Title: MGAL_10B081828 (thioredoxin-disulfide reductase (NADPH)) in Mytilus galloprovincialis

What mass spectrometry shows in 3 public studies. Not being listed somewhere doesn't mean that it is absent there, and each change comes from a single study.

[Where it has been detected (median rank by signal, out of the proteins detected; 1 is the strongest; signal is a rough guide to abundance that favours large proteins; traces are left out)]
• gill; rank 860 of 3600 (1 study)
• hemocytes; rank 610 of 1100 (1 study)
• oocytes; rank 1600 of 2700 (1 study)